NAC-alpha domain-containing protein 1 (NACAD) in Homo sapiens [O15069]

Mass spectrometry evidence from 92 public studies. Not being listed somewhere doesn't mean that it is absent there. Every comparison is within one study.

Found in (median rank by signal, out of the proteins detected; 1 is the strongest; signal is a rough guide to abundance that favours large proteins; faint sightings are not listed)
Flp-In 293 cells	rank 520 of 7700 (1 study)
iPSC-derived neurons	rank 1300 of 6800 (4 studies, 690 to 2500)
motor cortex	rank 890 of 3000 (1 study)
iPSC-derived neural cells	rank 1500 of 8300 (1 study)
LGG275 astrocytoma cells	rank 1200 of 5300 (1 study)
dentate gyrus	rank 1300 of 4900 (1 study)
pluripotent stem cell-derived neurons	rank 1200 of 4100 (1 study)
KCNR cells	rank 2000 of 8700 (1 study)
Mast97 cells	rank 2000 of 8700 (1 study)
MAST109 cells	rank 2100 of 8700 (1 study)
neurons	rank 1900 of 5800 (1 study)
NB1 cells	rank 2300 of 8300 (2 studies, 1000 to 3700)
SH-SY5Y cells	rank 2500 of 7500 (12 studies, middle half 1800 to 3400)
AGS cells	rank 2100 of 5200 (2 studies, 1800 to 2400)
double-positive cells	rank 2200 of 5800 (1 study)
induced neurons	rank 2500 of 6700 (4 studies, 1900 to 4700)
GAMG cells	rank 2800 of 7400 (1 study)
cortical plate	rank 1600 of 2600 (1 study)
iPSC-derived cortical neurons	rank 2400 of 5500 (2 studies, 1500 to 3200)
SK-N-SH cells	rank 1900 of 3300 (1 study)
substantia nigra	rank 2400 of 5000 (2 studies, 1200 to 3600)
iPSC-derived cardiac cells	rank 2900 of 6800 (1 study)
trophoblast stem cells	rank 2400 of 4400 (1 study)
cortical organoids	rank 2700 of 5500 (2 studies, 2300 to 3000)
SK-N-SH cells (Homo sapiens with Severe acute respiratory syndrome coronavirus 2)	rank 2500 of 4600 (1 study)
iPSC-derived astrocytes (Homo sapiens with JC polyomavirus)	rank 3100 of 7600 (1 study)
iPSC-derived neuronal cells	rank 3200 of 7600 (1 study)
SK-N-SH cells (Homo sapiens with Japanese encephalitis virus)	rank 2100 of 3200 (1 study)
SK-N-SH cells (Homo sapiens with West Nile virus)	rank 2200 of 3200 (1 study)
Huh7 cells (Homo sapiens with Severe acute respiratory syndrome coronavirus 2)	rank 2500 of 4200 (1 study)
brain	rank 3000 of 5500 (2 studies, 1800 to 4200)
cerebral cortex	rank 3200 of 6200 (2 studies, 2900 to 3500)
hippocampus	rank 3000 of 5000 (2 studies, 2300 to 3700)
hippocampal graft (Homo sapiens with Mus musculus)	rank 3800 of 7600 (1 study)
medulloblastoma	rank 3900 of 7700 (2 studies, 3400 to 4400)
GSC456 glioblastoma stem cells	rank 3700 of 7000 (1 study)
cerebral organoids	rank 3900 of 7500 (3 studies, 2200 to 4000)
neural progenitor cells	rank 3400 of 5700 (1 study)
iPSC-derived dopaminergic neurons	rank 4300 of 8800 (1 study)
midbrain organoids	rank 3600 of 6300 (1 study)
white matter	rank 3900 of 6900 (1 study)
prefrontal cortex	rank 4400 of 8500 (1 study)
MRC-5 cells	rank 3700 of 5900 (1 study)
medulloblastoma tumor	rank 4400 of 8300 (1 study)
MRC-5 cells (Homo sapiens with Simian adenovirus Y25 with Severe acute respiratory syndrome coronavirus 2)	rank 3800 of 5900 (1 study)
telencephalic organoids	rank 3800 of 5900 (1 study)
HFFF-TERT fibroblasts (Homo sapiens with Human betaherpesvirus 5)	rank 4200 of 7000 (2 studies, 4100 to 4300)
PANC-1 cells	rank 4700 of 8200 (2 studies, 3500 to 5800)
TIG-3 cells	rank 4200 of 6700 (1 study)
pancreatic neuroendocrine neoplasm	rank 4400 of 7000 (1 study)
glioblastoma	rank 4900 of 8300 (2 studies, 3400 to 6400)
SK-N-BE(2) cells	rank 5000 of 7600 (1 study)
lung	rank 5700 of 9800 (2 studies, 4800 to 6700)
valve interstitial cells	rank 5100 of 7600 (1 study)
KYSE-270 cells	rank 5500 of 8300 (1 study)
BE(2)-C cells	rank 5200 of 7400 (1 study)
kidney tubular epithelial cells	rank 6200 of 9200 (1 study)

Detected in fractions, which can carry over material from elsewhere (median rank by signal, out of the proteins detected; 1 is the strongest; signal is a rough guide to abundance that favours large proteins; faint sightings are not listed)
substantia nigra pars compacta, neuromelanin granules	rank 340 of 1200 (1 study)

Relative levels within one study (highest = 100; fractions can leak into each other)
autonomic ganglia cancer cell lines 100, central nervous system cancer cell lines 39, bone cancer cell lines 27, thyroid cancer cells 25, down to haematopoietic and lymphoid cancer cell lines 11

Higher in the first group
10-week cortical organoids differentiated from human induced pluripotent stem cells vs human induced pluripotent stem cells (UCLiOO017-A-1 line) | cortical organoids (IDMA medium) vs undifferentiated iPSCs | 6x (n=3)
human neural stem cells differentiated in culture for 14 days vs human neural stem cells in culture | 14 days of differentiation (PBS) vs undifferentiated | 1.9x (n=3)
embryoid bodies differentiated from human hi12 iPSCs vs human hi12 induced pluripotent stem cells | embryoid bodies vs iPSCs | 1.5x (n=3)
human GSC456 glioblastoma stem cells | YRDC knockdown vs control knockdown, both in high threonine medium | 1.8x (n=4)
human HEK293T cells | DMAC1 knockout vs wild type | 1.9x (n=3)
proliferative early-passage human IMR90 lung fibroblasts | serum starvation (0.01% FBS, 1 day) vs complete medium | 1.6x (n=3)
human hiPSC-derived Ngn2-induced neurons vs human hiPSCs | Ngn2-induced neurons (18 days) vs hiPSCs | 24x (n=2)
H9 human embryonic stem cells differentiating into induced neurons by NGN2 induction | day 6 vs day 0 of neuronal differentiation | 1.4x (n=2)
H9 human embryonic stem cells differentiating into induced neurons by NGN2 induction | day 8 vs day 0 of neuronal differentiation | 3x (n=2)
H9 human embryonic stem cells differentiating into induced neurons by NGN2 induction | day 10 vs day 0 of neuronal differentiation | 4.5x (n=2)
H9 human embryonic stem cells differentiating into induced neurons by NGN2 induction | day 12 vs day 0 of neuronal differentiation | 5.8x (n=2)
human iPSC-derived cells carrying doxycycline-inducible NGN2, cultured feeder-free | day 7 of neuronal induction vs undifferentiated iPSCs | quantified only in Day 7 neurons (n=3)
human iPSC-derived cells carrying doxycycline-inducible NGN2, cultured feeder-free | day 14 of neuronal induction vs undifferentiated iPSCs | quantified only in Day 14 neurons (n=3)
human induced pluripotent stem cells differentiated into keratinocytes in culture | passage 0 vs day 17 of differentiation | 2.2x (n=5)
human KOLF2.1J iPSCs differentiated into neurons in culture | day 7 of neuronal differentiation vs undifferentiated iPSCs | 18x (n=5)
human KOLF2.1J iPSCs differentiated into neurons in culture | day 10 of neuronal differentiation vs undifferentiated iPSCs | 24x (n=5)
human KOLF2.1J iPSCs differentiated into neurons in culture | day 14 of neuronal differentiation vs undifferentiated iPSCs | 22x (n=5)
human KOLF2.1J iPSCs differentiated into neurons in culture | day 21 of neuronal differentiation vs undifferentiated iPSCs | 19x (n=5)
human KOLF2.1J iPSCs differentiated into neurons in culture | day 28 of neuronal differentiation vs undifferentiated iPSCs | 13x (n=5)
human NGN3-inducible iPSC-derived neurons (NGN3m line) differentiated in culture | day 5 vs day 0 of doxycycline-induced NGN3 differentiation | quantified only in Day 5 (n=3)
human NGN3-inducible iPSC-derived neurons (NGN3m line) differentiated in culture | day 5 vs day 3 of doxycycline-induced NGN3 differentiation | quantified only in Day 5 (n=3)
human LUHMES cells differentiated towards neurons in culture | day 15 of differentiation vs day 0, wild type | quantified only in WT day 15 (n=3)
human ReNcell neural stem cells differentiated into neurons | day 3 vs day 0 of neuronal induction, 2D culture | 2.7x (n=2)
human ReNcell neural stem cells differentiated into neurons | day 8 vs day 0 of neuronal induction, 2D culture | 2.9x (n=2)
human ReNcell neural stem cells differentiated into neurons | day 18 vs day 0 of neuronal induction, 2D culture | 2.7x (n=2)
human SH-SY5Y neuroblastoma cells | retinoic acid (7 days) vs vehicle | 2.7x (n=3)
human SH-SY5Y neuroblastoma cells | differentiated vs undifferentiated, wild type | 3.9x (n=3)
human SH-SY5Y neuroblastoma cells | retinoic acid in 10% FBS for 6 days vs undifferentiated | 1.7x (n=3)
human SH-SY5Y neuroblastoma cells | retinoic acid then retinoic acid plus TPA in 10% FBS for 6 days vs undifferentiated | 1.6x (n=3)
human SH-SY5Y neuroblastoma cells | retinoic acid in 3% FBS for 6 days vs undifferentiated | 1.6x (n=3)

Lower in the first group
human HEK293T cells | chronic heat stress 39 °C for 4 days vs 37 °C, wild type | 9.4x (n=3)
proliferative early-passage human IMR90 lung fibroblasts | Inflachromene (5 days) vs untreated | 3.1x (n=3)
human iPSC-derived (KOLF2.1J) neurons differentiated for 21 days | H1N1 (MOI 5, 5 days) vs mock infection | 1.6x (n=3)
hSYN1::dTomato-positive cells FACS-sorted from telencephalic organoids grown from human H9 dual reporter stem cells | day 120 vs day 40 in hSYN1::dTomato+ neurons | 1.6x (n=3)
primary proximal tubular epithelial cells cultured from human kidney | hypoxia (1% O2, 24 h) vs normoxia (20% O2, 24 h) | 1.3x (n=3)
human SH-SY5Y neuroblastoma cells | differentiation for 10 days vs undifferentiated, wild type | 1.8x (n=3)

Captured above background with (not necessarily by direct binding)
streptavidin pull-downs of biotinylated proteins from human MRC-5/hTERT lung fibroblasts expressing TurboID fusions | TYK2-TurboID vs TurboID-GFP-NES, no IFN-α2 | quantified only in TYK2 0 min (n=3)
streptavidin pull-downs of biotinylated proteins from human MRC-5/hTERT lung fibroblasts expressing TurboID fusions | TYK2-TurboID vs TurboID-GFP-NES, both with IFN-α2 for 20 min | quantified only in TYK2 20 min (n=3)
streptavidin pull-downs of biotinylated proteins from human MRC-5/hTERT lung fibroblasts expressing TurboID fusions | TYK2-TurboID vs TurboID-GFP-NES, both with IFN-α2 for 120 min | quantified only in TYK2 120 min (n=3)
anti-ITM2B immunoprecipitates from post-mortem human retina | mouse anti-ITM2B pull-down vs mouse IgG control | 2.8x (n=3, technical repeats)

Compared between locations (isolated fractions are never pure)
Homo sapiens iPSC-derived cortical neurons | neurites vs somata, wild-type ZNF804A | 1.7x lower (n=5)
sorted cells of the IDH1-mutant astrocytoma-derived line LGG275 after growth factor withdrawal | CD44-negative GLAST-negative oligodendrocyte-like cells vs CD44-positive GLAST-positive astrocyte-like cells | 1.5x lower (n=3)
Homo sapiens | hSYN1::dTomato+ neurons vs SOX2::EGFP+ progenitors at day 40 | 2.3x higher (n=3)
Homo sapiens | hSYN1::dTomato+ neurons vs SOX2::EGFP+ progenitors at day 60 | 1.8x higher (n=3)
Homo sapiens | hSYN1::dTomato+ neurons vs SOX2::EGFP+ progenitors at day 90 | 1.7x higher (n=3)
Homo sapiens | hSYN1::dTomato+ neurons vs SOX2::EGFP+ progenitors at day 120 | 1.4x higher (n=3)

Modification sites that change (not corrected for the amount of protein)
S1068 phosphorylation (O15069): human pluripotent stem cells differentiating into cerebral organoids | 1 day vs 0 min of differentiation | 1.5x higher (n=4)
S1298 phosphorylation (O15069): human pluripotent stem cells differentiating into cerebral organoids | 4 days vs 0 min of differentiation | 1.7x higher (n=4)
S1298 phosphorylation (O15069): human pluripotent stem cells differentiating into cerebral organoids | 8 days vs 0 min of differentiation | 1.9x higher (n=4)
S1303 phosphorylation (O15069): human cardiac myocytes (HCM) in culture | 10% serum (10 min) vs untreated | 1.6x lower (n=4)
S1303 phosphorylation (O15069): human ML-1 cells | 10% serum (10 min) vs untreated | 1.5x lower (n=4)
S131 phosphorylation (O15069): human cardiac myocytes (HCM) in culture | 10% serum (10 min) vs untreated | 2.2x higher (n=4)
S1538 phosphorylation (O15069): human HaCaT cells | 10% serum (10 min) vs untreated | 7.4x higher (n=4)
S25 phosphorylation (O15069): human ML-1 cells | 10% serum (10 min) vs untreated | 5.8x lower (n=4)